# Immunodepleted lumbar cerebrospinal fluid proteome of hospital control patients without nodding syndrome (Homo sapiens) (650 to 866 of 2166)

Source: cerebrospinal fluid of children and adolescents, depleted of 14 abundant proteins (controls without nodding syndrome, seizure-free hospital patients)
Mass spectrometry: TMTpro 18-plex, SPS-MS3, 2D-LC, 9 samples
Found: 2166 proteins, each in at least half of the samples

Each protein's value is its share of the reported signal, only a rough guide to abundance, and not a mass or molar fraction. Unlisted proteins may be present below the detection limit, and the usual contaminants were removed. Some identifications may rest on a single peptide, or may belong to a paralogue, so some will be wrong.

| gene name | accession | description | abundance (ppm) |
| --- | --- | --- | --- |
| LGALS3 | P17931 | Galectin-3 | 100 |
| VCL | P18206 | Vinculin | 100 |
| JAM2 | P57087 | Junctional adhesion molecule B | 100 |
| SORCS1 | Q8WY21 | VPS10 domain-containing receptor SorCS1 | 100 |
| ENO2 | P09104 | Gamma-enolase | 100 |
| CXCL12 | P48061 | Stromal cell-derived factor 1 | 100 |
| SPTAN1 | Q13813 | Spectrin alpha chain, non-erythrocytic 1 | 100 |
| OSMR | Q99650 | Oncostatin-M-specific receptor subunit beta | 100 |
| ACE | P12821 | Angiotensin-converting enzyme | 100 |
| TMED7 | Q9Y3B3 | Transmembrane emp24 domain-containing protein 7 | 100 |
| SHISA5 | Q8N114 | Protein shisa-5 | 100 |
| PCDH10 | Q9P2E7 | Protocadherin-10 | 100 |
| XYLT1 | Q86Y38 | Xylosyltransferase 1 | 100 |
| FGFR3 | P22607 | Fibroblast growth factor receptor 3 | 100 |
| PTPRK | Q15262 | Receptor-type tyrosine-protein phosphatase kappa | 100 |
| OLFM1 | Q99784 | Noelin | 100 |
| GFAP | P14136 | Glial fibrillary acidic protein | 99 |
| CACNA2D3 | Q8IZS8 | Voltage-dependent calcium channel subunit alpha-2/delta-3 | 99 |
| TYRO3 | Q06418 | Tyrosine-protein kinase receptor TYRO3 | 99 |
| FLNC | Q14315 | Filamin-C | 99 |
| CA4 | P22748 | Carbonic anhydrase 4 | 99 |
| ACTC1 | P68032 | Actin, alpha cardiac muscle 1 | 99 |
| LRP8 | Q14114 | Low-density lipoprotein receptor-related protein 8 | 99 |
| PRDX6 | P30041 | Peroxiredoxin-6 | 98 |
| UBE2L3 | P68036 | Ubiquitin-conjugating enzyme E2 L3 | 98 |
| SUMO2 | P61956 | Small ubiquitin-related modifier 2 | 97 |
| ESAM | Q96AP7 | Endothelial cell-selective adhesion molecule | 97 |
| AMY1B | P0DTE7 | Alpha-amylase 1B | 97 |
| FBLN5 | Q9UBX5 | Fibulin-5 | 97 |
| GRIA4 | P48058 | Glutamate receptor 4 | 97 |
| MANSC1 | Q9H8J5 | MANSC domain-containing protein 1 | 97 |
| EEF1G | P26641 | Elongation factor 1-gamma | 96 |
| TMSB4X | P62328 | Thymosin beta-4 | 96 |
| GLG1 | Q92896 | Golgi apparatus protein 1 | 96 |
| SQSTM1 | Q13501 | Sequestosome-1 | 96 |
| PTPRM | P28827 | Receptor-type tyrosine-protein phosphatase mu | 95 |
| NOTCH3 | Q9UM47 | Neurogenic locus notch homolog protein 3 | 95 |
| ADAMTSL2 | Q86TH1 | ADAMTS-like protein 2 | 95 |
| PILRA | Q9UKJ1 | Paired immunoglobulin-like type 2 receptor alpha | 95 |
| CBLN3 | Q6UW01 | Cerebellin-3 | 95 |
| NPY | P01303 | Pro-neuropeptide Y | 95 |
| FAM20C | Q8IXL6 | Extracellular serine/threonine protein kinase FAM20C | 94 |
| VWA1 | Q6PCB0 | von Willebrand factor A domain-containing protein 1 | 94 |
| ICAM5 | Q9UMF0 | Intercellular adhesion molecule 5 | 94 |
| PLOD3 | O60568 | Multifunctional procollagen lysine hydroxylase and glycosyltransferase LH3 | 93 |
| NECTIN1 | Q15223 | Nectin-1 | 92 |
| LSR | Q86X29 | Lipolysis-stimulated lipoprotein receptor | 92 |
| PCP4 | P48539 | Calmodulin regulator protein PCP4 | 92 |
| MDGA1 | Q8NFP4 | MAM domain-containing glycosylphosphatidylinositol anchor protein 1 | 92 |
| SRGN | P10124 | Serglycin | 91 |
| ITM2C | Q9NQX7 | Integral membrane protein 2C | 91 |
| GP1BA | P07359 | Platelet glycoprotein Ib alpha chain | 91 |
| PGD | P52209 | 6-phosphogluconate dehydrogenase, decarboxylating | 91 |
| C1QTNF3 | Q9BXJ4 | Complement C1q tumor necrosis factor-related protein 3 | 91 |
| HEXA | P06865 | Beta-hexosaminidase subunit alpha | 91 |
| HMCN1 | Q96RW7 | Hemicentin-1 | 91 |
| MIA3 | Q5JRA6 | Transport and Golgi organization protein 1 homolog | 90 |
| UBE2N | P61088 | Ubiquitin-conjugating enzyme E2 N | 90 |
| EPHA5 | P54756 | Ephrin type-A receptor 5 | 90 |
| PROC | P04070 | Vitamin K-dependent protein C | 89 |
| CBLN1 | P23435 | Cerebellin-1 | 89 |
| SEMA3B | Q13214 | Semaphorin-3B | 89 |
| PNOC | Q13519 | Prepronociceptin | 89 |
| WBP2 | Q969T9 | WW domain-binding protein 2 | 89 |
| TWSG1 | Q9GZX9 | Twisted gastrulation protein homolog 1 | 88 |
| LTA4H | P09960 | Leukotriene A-4 hydrolase | 88 |
| RCN1 | Q15293 | Reticulocalbin-1 | 88 |
| S100A6 | P06703 | Protein S100-A6 | 87 |
| GLO1 | Q04760 | Lactoylglutathione lyase | 87 |
| SLC38A10 | Q9HBR0 | Solute carrier family 38 member 10 | 87 |
| XXYLT1 | Q8NBI6 | Xyloside xylosyltransferase 1 | 87 |
| KIAA1549L | Q6ZVL6 | UPF0606 protein KIAA1549L | 87 |
| PLOD1 | Q02809 | Procollagen-lysine,2-oxoglutarate 5-dioxygenase 1 | 86 |
| CDH6 | P55285 | Cadherin-6 | 85 |
| EZR | P15311 | Ezrin | 85 |
| DNAJC3 | Q13217 | DnaJ homolog subfamily C member 3 | 83 |
| GPR37 | O15354 | Prosaposin receptor GPR37 | 83 |
| DPP4 | P27487 | Dipeptidyl peptidase 4 | 83 |
| IGSF1 | Q8N6C5 | Immunoglobulin superfamily member 1 | 83 |
| NAGLU | P54802 | Alpha-N-acetylglucosaminidase | 83 |
| OLFML2B | Q68BL8 | Olfactomedin-like protein 2B | 83 |
| SLITRK4 | Q8IW52 | SLIT and NTRK-like protein 4 | 82 |
| ANGPTL2 | Q9UKU9 | Angiopoietin-related protein 2 | 82 |
| ATP1B1 | P05026 | Sodium/potassium-transporting ATPase subunit beta-1 | 81 |
| UNC5C | O95185 | Netrin receptor UNC5C | 81 |
| CALB2 | P22676 | Calretinin | 81 |
| HNRNPC | P07910 | Heterogeneous nuclear ribonucleoproteins C1/C2 | 80 |
| CGREF1 | Q99674 | Cell growth regulator with EF hand domain protein 1 | 80 |
| ORM2 | P19652 | Alpha-1-acid glycoprotein 2 | 80 |
| DLK2 | Q6UY11 | Protein delta homolog 2 | 80 |
| HNRNPU | Q00839 | Heterogeneous nuclear ribonucleoprotein U | 79 |
| ADAM23 | O75077 | Disintegrin and metalloproteinase domain-containing protein 23 | 79 |
| FAM3A | P98173 | Protein FAM3A | 79 |
| SEMA4D | Q92854 | Semaphorin-4D | 79 |
| HPRT1 | P00492 | Hypoxanthine-guanine phosphoribosyltransferase | 79 |
| CHAD | O15335 | Chondroadherin | 79 |
| QSOX2 | Q6ZRP7 | Sulfhydryl oxidase 2 | 79 |
| QDPR | P09417 | Dihydropteridine reductase | 79 |
| ADAM10 | O14672 | Disintegrin and metalloproteinase domain-containing protein 10 | 79 |
| ATP1A2 | P50993 | Sodium/potassium-transporting ATPase subunit alpha-2 | 79 |
| FTL | P02792 | Ferritin light chain | 78 |
| ANGPTL7 | O43827 | Angiopoietin-related protein 7 | 78 |
| HTRA1 | Q92743 | Serine protease HTRA1 | 78 |
| CFHR1 | Q03591 | Complement factor H-related protein 1 | 78 |
| CAPG | P40121 | Macrophage-capping protein | 78 |
| LINGO1 | Q96FE5 | Leucine-rich repeat and immunoglobulin-like domain-containing nogo receptor-interacting protein 1 | 78 |
| MANEAL | Q5VSG8 | Glycoprotein endo-alpha-1,2-mannosidase-like protein | 78 |
| CXADR | P78310 | Coxsackievirus and adenovirus receptor | 78 |
| NICOL1 | Q5BLP8 | NELL2-interacting cell ontogeny regulator 1 | 78 |
| FAH | P16930 | Fumarylacetoacetase | 78 |
| NPEPPS | P55786 | Puromycin-sensitive aminopeptidase | 78 |
| NXPH1 | P58417 | Neurexophilin-1 | 77 |
| RACK1 | P63244 | Small ribosomal subunit protein RACK1 | 77 |
| MARCO | Q9UEW3 | Macrophage receptor MARCO | 77 |
| SORT1 | Q99523 | Sortilin | 77 |
| PPBP | P02775 | Platelet basic protein | 77 |
| IGSF21 | Q96ID5 | Immunoglobulin superfamily member 21 | 77 |
| CAPZB | P47756 | F-actin-capping protein subunit beta | 76 |
| CD9 | P21926 | CD9 antigen | 76 |
| FSCN1 | Q16658 | Fascin | 76 |
| SYT1 | P21579 | Synaptotagmin-1 | 76 |
| LSP1 | P33241 | Lymphocyte-specific protein 1 | 75 |
| APOC3 | P02656 | Apolipoprotein C-III | 74 |
| TTN | Q8WZ42 | Titin | 74 |
| ST13 | P50502 | Hsc70-interacting protein | 74 |
| ABCA2 | Q9BZC7 | ATP-binding cassette sub-family A member 2 | 74 |
| EMILIN2 | Q9BXX0 | EMILIN-2 | 74 |
| GALNS | P34059 | N-acetylgalactosamine-6-sulfatase | 74 |
| CHST10 | O43529 | Carbohydrate sulfotransferase 10 | 73 |
| HAVCR2 | Q8TDQ0 | Hepatitis A virus cellular receptor 2 | 73 |
| LRRN1 | Q6UXK5 | Leucine-rich repeat neuronal protein 1 | 73 |
| SDC2 | P34741 | Syndecan-2 | 72 |
| NSG1 | P42857 | Neuronal vesicle trafficking-associated protein 1 | 72 |
| PTPRN | Q16849 | Receptor-type tyrosine-protein phosphatase-like N | 72 |
| IDE | P14735 | Insulin-degrading enzyme | 72 |
| PCDHGC3 | Q9UN70 | Protocadherin gamma-C3 | 71 |
| COL4A2 | P08572 | Collagen alpha-2(IV) chain | 71 |
| WFDC1 | Q9HC57 | WAP four-disulfide core domain protein 1 | 71 |
| OLFML2A | Q68BL7 | Olfactomedin-like protein 2A | 71 |
| NEFM | P07197 | Neurofilament medium polypeptide | 71 |
| IDS | P22304 | Iduronate 2-sulfatase | 71 |
| UNC5B | Q8IZJ1 | Netrin receptor UNC5B | 70 |
| CARTPT | Q16568 | Cocaine- and amphetamine-regulated transcript protein | 70 |
| NLGN4X | Q8N0W4 | Neuroligin-4, X-linked | 70 |
| ATP1A3 | P13637 | Sodium/potassium-transporting ATPase subunit alpha-3 | 70 |
| SST | P61278 | Somatostatin | 70 |
| NTRK2 | Q16620 | BDNF/NT-3 growth factors receptor | 69 |
| GAA | P10253 | Lysosomal alpha-glucosidase | 69 |
| SF3A1 | Q15459 | Splicing factor 3A subunit 1 | 69 |
| ITM2B | Q9Y287 | Integral membrane protein 2B | 69 |
| MDGA2 | Q7Z553 | MAM domain-containing glycosylphosphatidylinositol anchor protein 2 | 68 |
| VCP | P55072 | Transitional endoplasmic reticulum ATPase | 68 |
| ADAM9 | Q13443 | Disintegrin and metalloproteinase domain-containing protein 9 | 68 |
| ACTN1 | P12814 | Alpha-actinin-1 | 68 |
| LRP11 | Q86VZ4 | Low-density lipoprotein receptor-related protein 11 | 68 |
| TBCA | O75347 | Tubulin-specific chaperone A | 68 |
| EPHB6 | O15197 | Ephrin type-B receptor 6 | 67 |
| CNTNAP5 | Q8WYK1 | Contactin-associated protein-like 5 | 67 |
| BGN | P21810 | Biglycan | 67 |
| ICOSLG | O75144 | ICOS ligand | 67 |
| IGHG3 | P01860 | Immunoglobulin heavy constant gamma 3 | 66 |
| ADGRB2 | O60241 | Adhesion G protein-coupled receptor B2 | 66 |
| HSP90AB1 | P08238 | Heat shock protein HSP 90-beta | 66 |
| PCDH17 | O14917 | Protocadherin-17 | 66 |
| GASK1A | Q9UFP1 | Golgi-associated kinase 1A | 66 |
| VAT1L | Q9HCJ6 | Synaptic vesicle membrane protein VAT-1 homolog-like | 66 |
| SGCE | O43556 | Epsilon-sarcoglycan | 66 |
| TPT1 | P13693 | Translationally-controlled tumor protein | 66 |
| GOLIM4 | O00461 | Golgi integral membrane protein 4 | 65 |
| TAC1 | P20366 | Protachykinin-1 | 65 |
| ADAMTSL3 | P82987 | ADAMTS-like protein 3 | 64 |
| PDIA6 | Q15084 | Protein disulfide-isomerase A6 | 64 |
| PITHD1 | Q9GZP4 | PITH domain-containing protein 1 | 64 |
| MSTN | O14793 | Growth/differentiation factor 8 | 63 |
| SHISA6 | Q6ZSJ9 | Protein shisa-6 | 63 |
| IQGAP1 | P46940 | Ras GTPase-activating-like protein IQGAP1 | 63 |
| SH3BGRL | O75368 | Adapter SH3BGRL | 63 |
| ANXA3 | P12429 | Annexin A3 | 63 |
| FSTL3 | O95633 | Follistatin-related protein 3 | 63 |
| NSF | P46459 | Vesicle-fusing ATPase | 63 |
| CCL2 | P13500 | C-C motif chemokine 2 | 63 |
| LGMN | Q99538 | Legumain | 62 |
| S100A4 | P26447 | Protein S100-A4 | 62 |
| GALNT6 | Q8NCL4 | Polypeptide N-acetylgalactosaminyltransferase 6 | 62 |
| PRRT2 | Q7Z6L0 | Proline-rich transmembrane protein 2 | 62 |
| COCH | O43405 | Cochlin | 62 |
| PTPA | Q15257 | Serine/threonine-protein phosphatase 2A activator | 61 |
| SKP1 | P63208 | S-phase kinase-associated protein 1 | 61 |
| WSCD1 | Q658N2 | Sialate:O-sulfotransferase 1 | 61 |
| FAM171A1 | Q5VUB5 | Protein FAM171A1 | 61 |
| NOMO3 | P69849 | BOS complex subunit NOMO3 | 61 |
| SMPDL3A | Q92484 | Cyclic GMP-AMP phosphodiesterase SMPDL3A | 61 |
| HMGB1 | P09429 | High mobility group protein B1 | 60 |
| PLA2G15 | Q8NCC3 | Lysosomal phospholipase A and acyltransferase | 60 |
| CD5L | O43866 | CD5 antigen-like | 60 |
| ADAM28 | Q9UKQ2 | Disintegrin and metalloproteinase domain-containing protein 28 | 60 |
| UTRN | P46939 | Utrophin | 60 |
| GPR37L1 | O60883 | G-protein coupled receptor 37-like 1 | 60 |
| ATP6AP1 | Q15904 | V-type proton ATPase subunit S1 | 60 |
| LRRFIP1 | Q32MZ4 | Leucine-rich repeat flightless-interacting protein 1 | 59 |
| PDYN | P01213 | Proenkephalin-B | 59 |
| MGP | P08493 | Matrix Gla protein | 59 |
| AKR1A1 | P14550 | Aldo-keto reductase family 1 member A1 | 59 |
| BLVRB | P30043 | Flavin reductase (NADPH) | 59 |
| A2M | P01023 | Alpha-2-macroglobulin | 59 |
| PLEC | Q15149 | Plectin | 58 |
| ERBB4 | Q15303 | Receptor tyrosine-protein kinase erbB-4 | 58 |
| VAPA | Q9P0L0 | Vesicle-associated membrane protein-associated protein A | 58 |
| PROCR | Q9UNN8 | Endothelial protein C receptor | 58 |
| ADAMTS8 | Q9UP79 | A disintegrin and metalloproteinase with thrombospondin motifs 8 | 58 |
| PGRMC1 | O00264 | Membrane-associated progesterone receptor component 1 | 58 |
| WDR1 | O75083 | WD repeat-containing protein 1 | 58 |
| CYRIB | Q9NUQ9 | CYFIP-related Rac1 interactor B | 58 |
| COL5A2 | P05997 | Collagen alpha-2(V) chain | 58 |
| CTSO | P43234 | Cathepsin O | 58 |
| FCGR2A | P12318 | Low affinity immunoglobulin gamma Fc region receptor II-a | 58 |
| DEFA1 | P59665 | Neutrophil defensin 1 | 58 |